# 5568414 – Protein yellow in Aedes aegypti

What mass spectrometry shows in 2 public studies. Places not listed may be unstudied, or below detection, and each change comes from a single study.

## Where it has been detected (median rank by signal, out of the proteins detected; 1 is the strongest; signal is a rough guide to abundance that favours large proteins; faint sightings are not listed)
- embryo (Aedes aegypti with Wolbachia pipientis) | #320 of 1000 (1 study)

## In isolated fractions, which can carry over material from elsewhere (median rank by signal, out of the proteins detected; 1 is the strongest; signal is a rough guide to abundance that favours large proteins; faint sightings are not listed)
- ovarian follicle, eggshell | #5 of 220 (1 study)

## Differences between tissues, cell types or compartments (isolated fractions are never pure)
- Aedes aegypti; early embryo vs testis: quantified only in embryo (n=3)